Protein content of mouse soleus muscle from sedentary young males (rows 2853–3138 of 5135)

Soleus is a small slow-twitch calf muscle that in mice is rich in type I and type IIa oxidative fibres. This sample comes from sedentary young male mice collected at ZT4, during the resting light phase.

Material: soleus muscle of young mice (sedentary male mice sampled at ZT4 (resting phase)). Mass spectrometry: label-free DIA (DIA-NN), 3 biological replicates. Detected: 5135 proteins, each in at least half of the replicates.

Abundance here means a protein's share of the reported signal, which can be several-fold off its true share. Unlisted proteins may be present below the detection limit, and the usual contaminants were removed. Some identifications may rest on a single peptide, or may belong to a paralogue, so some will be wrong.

gene,protein name,amount (ppm),seen in
Ap3m1,AP-3 complex subunit mu-1,7.6,3/3
Orm1,Alpha-1-acid glycoprotein 1,7.6,3/3
Akap6,A-kinase anchor protein 6,7.6,3/3
Usp24,Ubiquitin carboxyl-terminal hydrolase 24,7.6,3/3
Fgf1,Fibroblast growth factor 1,7.5,3/3
Zc3h15,Zinc finger CCCH domain-containing protein 15,7.5,3/3
Nt5c2,Cytosolic purine 5'-nucleotidase,7.5,3/3
Cds2,Phosphatidate cytidylyltransferase 2,7.5,3/3
Mapkapk5,MAP kinase-activated protein kinase 5,7.5,3/3
Rabep1,Rab GTPase-binding effector protein 1,7.5,3/3
Rnf114,E3 ubiquitin-protein ligase RNF114,7.5,3/3
Abhd12,Lysophosphatidylserine lipase ABHD12,7.5,3/3
Chmp5,Charged multivesicular body protein 5,7.5,3/3
Lima1,LIM domain and actin-binding protein 1,7.5,3/3
Stau2,Double-stranded RNA-binding protein Staufen homolog 2,7.5,3/3
Arfip1,Arfaptin-1,7.5,3/3
Pars2,"Probable proline--tRNA ligase, mitochondrial",7.5,3/3
Rrm2b,Ribonucleoside-diphosphate reductase subunit M2 B,7.5,3/3
Mapk8,Stress-activated protein kinase JNK,7.5,3/3
Dnajc5,DnaJ homolog subfamily C member 5,7.5,3/3
Tmem186,Transmembrane protein 186,7.5,3/3
Tspan9,Tetraspanin-9,7.5,3/3
Fmnl1,Formin-like protein 1,7.5,2/3
Snx12,Sorting nexin 12,7.4,3/3
Naa10,N-alpha-acetyltransferase 10,7.4,3/3
Aldh18a1,Delta-1-pyrroline-5-carboxylate synthase,7.4,3/3
Isg15,Ubiquitin-like protein ISG15,7.4,3/3
Psmg3,Proteasome assembly chaperone 3,7.4,3/3
Matn4,Matrilin-4,7.4,3/3
Dnaja1,DnaJ homolog subfamily A member 1,7.4,3/3
Slc9a8,Sodium/hydrogen exchanger 8,7.4,2/3
Mrpl1,Large ribosomal subunit protein uL1m,7.4,3/3
Mtdh,Protein LYRIC,7.4,3/3
Mrps18a,Large ribosomal subunit protein mL66,7.4,3/3
Mesd,LRP chaperone MESD,7.4,3/3
Smu1,WD40 repeat-containing protein SMU1,7.4,3/3
Ccny,Cyclin-Y,7.4,3/3
Tmx2,Thioredoxin-related transmembrane protein 2,7.4,3/3
Aasdhppt,L-aminoadipate-semialdehyde dehydrogenase-phosphopantetheinyl transferase,7.4,3/3
Fdx2,"Ferredoxin-2, mitochondrial",7.4,3/3
Dhrs7b,Dehydrogenase/reductase SDR family member 7B,7.3,3/3
Sdhaf4,"Succinate dehydrogenase assembly factor 4, mitochondrial",7.3,3/3
Hdgfl3,Hepatoma-derived growth factor-related protein 3,7.3,3/3
Rdh13,Retinol dehydrogenase 13,7.3,3/3
Zyx,Zyxin,7.3,3/3
Wdr77,Methylosome protein WDR77,7.3,3/3
Mrc2,C-type mannose receptor 2,7.3,3/3
Spart,Spartin,7.3,3/3
Srsf10,Serine/arginine-rich splicing factor 10,7.3,3/3
Plekhf1,Pleckstrin homology domain-containing family F member 1,7.3,3/3
Lgmn,Legumain,7.3,3/3
Vldlr,Very low-density lipoprotein receptor,7.3,3/3
Tango6,Transport and Golgi organization protein 6 homolog,7.3,2/3
Ifi35,Interferon-induced 35 kDa protein homolog,7.3,3/3
Selenof,Selenoprotein F,7.3,3/3
Coro7,Coronin-7,7.3,3/3
Antkmt,Adenine nucleotide translocase lysine N-methyltransferase,7.3,3/3
Aaas,Aladin,7.3,3/3
Nt5c,"5'(3')-deoxyribonucleotidase, cytosolic type",7.3,3/3
Ppm1g,Protein phosphatase 1G,7.3,3/3
Dcxr,L-xylulose reductase,7.3,3/3
Stx4,Syntaxin-4,7.3,3/3
Nt5e,5'-nucleotidase,7.2,3/3
Bcap29,B-cell receptor-associated protein 29,7.2,3/3
Oxa1l,Mitochondrial inner membrane protein OXA1L,7.2,3/3
Snap23,Synaptosomal-associated protein,7.2,3/3
Snap29,Synaptosomal-associated protein 29,7.2,3/3
Csnk1d,Casein kinase I isoform delta,7.2,3/3
Eif4g3,"Eukaryotic translation initiation factor 4 gamma, 3",7.2,3/3
Pcna,Proliferating cell nuclear antigen,7.2,3/3
Trim55,Tripartite motif-containing 55,7.2,3/3
Brox,BRO1 domain-containing protein BROX,7.2,3/3
Agfg1,Arf-GAP domain and FG repeat-containing protein 1,7.2,3/3
Pdcl3,Phosducin-like protein 3,7.2,3/3
Tubb3,Tubulin beta-3 chain,7.2,3/3
Prpf40a,Pre-mRNA-processing factor 40 homolog A,7.1,3/3
Atp1b4,Protein ATP1B4,7.1,3/3
Rab3gap1,Rab3 GTPase-activating protein catalytic subunit,7.1,3/3
Uaca,Uveal autoantigen with coiled-coil domains and ankyrin repeats,7.1,3/3
Hemk2,Methyltransferase HEMK2,7.1,3/3
Pwp1,Periodic tryptophan protein 1 homolog,7.1,3/3
Ube2o,(E3-independent) E2 ubiquitin-conjugating enzyme UBE2O,7.1,3/3
Pnpla7,Patatin-like phospholipase domain-containing protein 7,7.1,3/3
Pgrmc1,Membrane-associated progesterone receptor component 1,7.1,3/3
Nos1,Nitric oxide synthase 1,7.1,3/3
Srp9,Signal recognition particle 9 kDa protein,7.1,3/3
Ikbkb,Inhibitor of nuclear factor kappa-B kinase subunit beta,7.1,3/3
Nubpl,Iron-sulfur cluster transfer protein NUBPL,7.1,3/3
Ube2v1,Ubiquitin-conjugating enzyme E2 variant 1,7.1,3/3
Gmppb,Mannose-1-phosphate guanylyltransferase catalytic subunit beta,7.1,3/3
Fdxr,"NADPH:adrenodoxin oxidoreductase, mitochondrial",7.1,3/3
Eef1e1,Eukaryotic translation elongation factor 1 epsilon-1,7.1,3/3
Esyt2,Extended synaptotagmin-2,7,3/3
Ano6,Anoctamin-6,7,3/3
Eif1ax,"Eukaryotic translation initiation factor 1A, X-chromosomal",7,3/3
Eif2b2,Translation initiation factor eIF2B subunit beta,7,3/3
Ubap2,Ubiquitin-associated protein 2,7,3/3
Ncam1,Neural cell adhesion molecule 1,7,3/3
Ube2r2,Ubiquitin-conjugating enzyme E2 R2,7,3/3
Ubtf,Nucleolar transcription factor 1,7,3/3
Exoc1,Exocyst complex component 1,7,3/3
Specc1l,Cytospin-A,7,2/3
Dis3,Exosome complex exonuclease RRP44,7,3/3
Rpl36a,Large ribosomal subunit protein eL42,7,3/3
Mfsd10,Major facilitator superfamily domain-containing protein 10,7,3/3
Dnajc8,DnaJ homolog subfamily C member 8,6.9,3/3
Ppil1,Peptidyl-prolyl cis-trans isomerase-like 1,6.9,3/3
Ociad2,OCIA domain-containing protein 2,6.9,3/3
Rcc1,Regulator of chromosome condensation,6.9,3/3
Larp1,La-related protein 1,6.9,3/3
Ahcyl2,Putative adenosylhomocysteinase 3,6.9,3/3
Ddhd2,Triacylglycerol hydrolase DDHD2,6.9,3/3
Hsdl1,Inactive hydroxysteroid dehydrogenase-like protein 1,6.9,3/3
Ube2h,Ubiquitin-conjugating enzyme E2 H,6.9,3/3
Pecr,Peroxisomal trans-2-enoyl-CoA reductase,6.9,3/3
Ncbp1,Nuclear cap-binding protein subunit 1,6.9,3/3
Tma7,Translation machinery-associated protein 7,6.9,3/3
Smarca5,SWI/SNF-related matrix-associated actin-dependent regulator of chromatin subfamily A member 5,6.9,3/3
Fkbp9,Peptidyl-prolyl cis-trans isomerase FKBP9,6.9,3/3
Mrps21,Small ribosomal subunit protein bS21m,6.9,3/3
Bsdc1,BSD domain-containing protein 1,6.9,3/3
Uros,Uroporphyrinogen-III synthase,6.9,3/3
Armc6,Armadillo repeat-containing protein 6,6.9,3/3
Mndal,Myeloid cell nuclear differentiation antigen-like protein,6.8,3/3
Stbd1,Starch-binding domain-containing protein 1,6.8,3/3
C7,Complement component C7,6.8,3/3
Hnrnpll,Heterogeneous nuclear ribonucleoprotein L-like,6.8,3/3
Ranbp9,Ran-binding protein 9,6.8,3/3
Exoc5,Exocyst complex component 5,6.8,3/3
Dpy30,Protein dpy-30 homolog,6.8,3/3
Mybph,Myosin-binding protein H,6.8,3/3
Nudt6,Nucleoside diphosphate-linked moiety X motif 6,6.8,3/3
Cbx1,Chromobox protein homolog 1,6.8,3/3
Dock7,Dedicator of cytokinesis protein 7,6.8,3/3
Cpsf1,Cleavage and polyadenylation specificity factor subunit 1,6.8,3/3
Adrm1,Proteasomal ubiquitin receptor ADRM1,6.8,3/3
Atp6v1f,V-type proton ATPase subunit F,6.8,3/3
Wipi2,WD repeat domain phosphoinositide-interacting protein 2,6.8,3/3
Srp54,Signal recognition particle subunit SRP54,6.7,3/3
Mrps31,Small ribosomal subunit protein mS31,6.7,3/3
Exoc8,Exocyst complex component 8,6.7,3/3
Rbm25,RNA-binding protein 25,6.7,3/3
Grsf1,G-rich sequence factor 1,6.7,3/3
Lrrfip1,Leucine rich repeat (in FLII) interacting protein 1,6.7,3/3
Rock2,Rho-associated protein kinase,6.7,3/3
Retn,Resistin,6.7,3/3
Gnb4,Guanine nucleotide-binding protein subunit beta-4,6.7,3/3
Cd109,CD109 antigen,6.7,3/3
Nucb2,Nucleobindin-2,6.7,3/3
Aebp1,Adipocyte enhancer-binding protein 1,6.7,3/3
Stx7,Syntaxin-7,6.7,3/3
Nudt4,Diphosphoinositol polyphosphate phosphohydrolase 2,6.7,3/3
Rpl37a,Large ribosomal subunit protein eL43,6.7,3/3
Ndc1,Nucleoporin NDC1,6.7,2/3
Mtr,Methionine synthase,6.6,3/3
Cav2,Caveolin-2,6.6,3/3
Pex7,Peroxisomal targeting signal 2 receptor,6.6,3/3
Atxn2l,Ataxin 2-like,6.6,3/3
Gpc4,Glypican-4,6.6,3/3
Ppp6r3,Serine/threonine-protein phosphatase 6 regulatory subunit 3,6.6,3/3
Ero1a,ERO1-like protein alpha,6.6,3/3
H6pd,GDH/6PGL endoplasmic bifunctional protein,6.6,3/3
Pgam5,"Serine/threonine-protein phosphatase PGAM5, mitochondrial",6.6,3/3
Snrpc,U1 small nuclear ribonucleoprotein C,6.6,3/3
Atp6v0a1,V-type proton ATPase 116 kDa subunit a 1,6.6,3/3
Stk38,Serine/threonine-protein kinase 38,6.6,3/3
Nrdc,Nardilysin,6.6,3/3
Pnpla8,Calcium-independent phospholipase A2-gamma,6.6,3/3
Pcdh1,Protocadherin 1,6.6,3/3
Kpna6,Importin subunit alpha-7,6.6,3/3
Ppp1r12c,Protein phosphatase 1 regulatory subunit 12C,6.6,3/3
Atp8a1,Phospholipid-transporting ATPase IA,6.6,3/3
Top3b,DNA topoisomerase 3-beta-1,6.6,3/3
Asl,Argininosuccinate lyase,6.6,3/3
Gtpbp1,GTP-binding protein 1,6.6,3/3
Urod,Uroporphyrinogen decarboxylase,6.6,3/3
Vps37c,Vacuolar protein sorting-associated protein 37C,6.6,3/3
Pet117,"Protein PET117 homolog, mitochondrial",6.5,3/3
Ncbp2as2,Ncbp2 antisense 2 (head to head),6.5,3/3
Dhps,Deoxyhypusine synthase,6.5,3/3
Wdr5,WD repeat-containing protein 5,6.5,3/3
Gdpd1,Lysophospholipase D GDPD1,6.5,3/3
Inf2,Inverted formin-2,6.5,3/3
Tbcel,Tubulin-specific chaperone cofactor E-like protein,6.5,3/3
Aip,AH receptor-interacting protein,6.5,3/3
Neu2,Sialidase-2,6.5,3/3
Lias,"Lipoyl synthase, mitochondrial",6.5,3/3
Tor1aip2,Torsin-1A-interacting protein 2,6.5,3/3
Slc39a7,Zinc transporter SLC39A7,6.5,3/3
Kctd12,BTB/POZ domain-containing protein KCTD12,6.5,3/3
Triap1,TP53-regulated inhibitor of apoptosis 1,6.5,3/3
Uckl1,Uridine-cytidine kinase-like 1,6.5,3/3
Raph1,Ras association (RalGDS/AF-6) and pleckstrin homology domains 1,6.5,3/3
Glrx2,"Glutaredoxin-2, mitochondrial",6.5,3/3
Cfhr4,EG214403 protein,6.5,3/3
Snrpd2,Small nuclear ribonucleoprotein Sm D2,6.5,3/3
Naalad2,N-acetylated-alpha-linked acidic dipeptidase 2,6.5,3/3
Dcaf7,DDB1- and CUL4-associated factor 7,6.5,3/3
Commd6,COMM domain-containing protein 6,6.5,3/3
Dpp7,Dipeptidyl peptidase 2,6.4,3/3
Pals2,Protein PALS2,6.4,3/3
Pepd,Xaa-Pro dipeptidase,6.4,3/3
Smarcc2,"SWI/SNF related, matrix associated, actin dependent regulator of chromatin, subfamily c, member 2",6.4,3/3
Cdc26,Anaphase-promoting complex subunit CDC26,6.4,3/3
Tstd3,Thiosulfate sulfurtransferase/rhodanese-like domain-containing protein 3,6.4,3/3
Tmem182,Transmembrane protein 182,6.4,3/3
Arhgap10,Rho GTPase-activating protein 10,6.4,3/3
Raf1,RAF proto-oncogene serine/threonine-protein kinase,6.4,3/3
Fdps,Farnesyl pyrophosphate synthase,6.4,3/3
Ntmt1,N-terminal Xaa-Pro-Lys N-methyltransferase 1,6.4,3/3
Fkbp2,Peptidyl-prolyl cis-trans isomerase FKBP2,6.4,3/3
Dpp9,Dipeptidyl peptidase 9,6.4,3/3
Hdgfl2,Hepatoma-derived growth factor-related protein 2,6.4,3/3
Nudt21,Cleavage and polyadenylation specificity factor subunit 5,6.4,3/3
Dcaf6,DDB1- and CUL4-associated factor 6,6.4,3/3
3110040N11Rik,Uncharacterized protein,6.4,3/3
Nup93,Nuclear pore complex protein Nup93,6.4,3/3
Snca,Alpha-synuclein,6.4,3/3
Mindy1,Ubiquitin carboxyl-terminal hydrolase MINDY-1,6.4,3/3
Psme3,Proteasome activator complex subunit 3,6.4,3/3
Anapc1,Anaphase-promoting complex subunit 1,6.3,3/3
Serpina6,Corticosteroid-binding globulin,6.3,3/3
Nfatc1,"Nuclear factor of activated T cells, cytoplasmic, calcineurin dependent 1",6.3,2/3
Arl2,ADP-ribosylation factor-like protein 2,6.3,3/3
Mrpl22,Large ribosomal subunit protein uL22m,6.3,3/3
Mtif2,"Translation initiation factor IF-2, mitochondrial",6.3,3/3
Abat,"4-aminobutyrate aminotransferase, mitochondrial",6.3,3/3
Ahcyl1,S-adenosylhomocysteine hydrolase-like protein 1,6.3,3/3
Cspg4,Chondroitin sulfate proteoglycan 4,6.3,3/3
Hacd2,Very-long-chain (3R)-3-hydroxyacyl-CoA dehydratase 2,6.3,2/3
Dnaaf5,Dynein axonemal assembly factor 5,6.3,3/3
Kif1c,Kinesin-like protein KIF1C,6.3,3/3
Atp6v1h,V-type proton ATPase subunit H,6.3,3/3
Nek9,Serine/threonine-protein kinase Nek9,6.3,3/3
Optn,Optineurin,6.3,3/3
Ythdf3,YTH domain-containing family protein 3,6.3,3/3
Tmx4,Thioredoxin-related transmembrane protein 4,6.3,3/3
Eftud2,116 kDa U5 small nuclear ribonucleoprotein component,6.3,3/3
C1qtnf9,Complement C1q and tumor necrosis factor-related protein 9,6.3,3/3
Retsat,"All-trans-retinol 13,14-reductase",6.3,3/3
Ap3s2,AP-3 complex subunit sigma-2,6.2,2/3
Nop56,Nucleolar protein 56,6.2,3/3
N4bp1,NEDD4-binding protein 1,6.2,3/3
Pcolce,Procollagen C-endopeptidase enhancer 1,6.2,3/3
Brca2,Breast cancer type 2 susceptibility protein homolog,6.2,3/3
Plgrkt,Plasminogen receptor (KT),6.2,3/3
Q5R3X8,CH2-domain,6.2,3/3
2310002L09Rik,RIKEN cDNA 2310002L09 gene,6.2,3/3
Nbdy,Negative regulator of P-body association,6.2,2/3
Copg2,Coatomer subunit gamma-2,6.2,3/3
Retreg1,Reticulophagy regulator 1,6.2,3/3
Plcb4,"1-phosphatidylinositol 4,5-bisphosphate phosphodiesterase",6.2,3/3
Coro1a,Coronin-1A,6.2,3/3
Emc8,ER membrane protein complex subunit 8,6.2,3/3
C8b,Complement component C8 beta chain,6.2,3/3
Ugdh,UDP-glucose 6-dehydrogenase,6.2,3/3
Washc4,WASH complex subunit 4,6.2,3/3
Lonp2,"Lon protease homolog 2, peroxisomal",6.2,3/3
Mrps25,Small ribosomal subunit protein mS25,6.2,3/3
Uprt,Uracil phosphoribosyltransferase homolog,6.2,3/3
Hdac1,Histone deacetylase 1,6.2,3/3
Skt,Sickle tail protein,6.1,3/3
U2af1,Splicing factor U2AF 35 kDa subunit,6.1,3/3
Pigs,GPI-anchor transamidase component PIGS,6.1,3/3
Aktip,AKT-interacting protein,6.1,3/3
Trappc6b,Trafficking protein particle complex subunit 6B,6.1,3/3
Mms19,MMS19 nucleotide excision repair protein homolog,6.1,3/3
Exoc7,Exocyst complex component 7,6.1,3/3
Rbp1,Retinol-binding protein 1,6.1,3/3
Trappc11,Trafficking protein particle complex subunit 11,6.1,3/3
Ptx4,Pentraxin 4,6.1,2/3
Atg5,Autophagy protein 5,6.1,3/3
Guf1,"Translation factor Guf1, mitochondrial",6.1,3/3
Styxl2,Serine/threonine/tyrosine-interacting-like protein 2,6,3/3
Cdh5,Cadherin-5,6,3/3
Cnpy4,Protein canopy homolog 4,6,2/3
Snrnp70,U1 small nuclear ribonucleoprotein 70 kDa,6,3/3
Ccs,Copper chaperone for superoxide dismutase,6,3/3
Tnks1bp1,182 kDa tankyrase-1-binding protein,6,3/3
Epm2aip1,EPM2A-interacting protein 1,6,3/3
Lrrc57,Leucine-rich repeat-containing protein 57,6,3/3
Ptpn1,Tyrosine-protein phosphatase non-receptor type 1,6,3/3
Erbin,Erbin,6,3/3
Tubg1,Tubulin gamma-1 chain,6,3/3
Aig1,Androgen-induced gene 1 protein,6,3/3
Q8WUR0,Protein C19orf12 homolog,6,3/3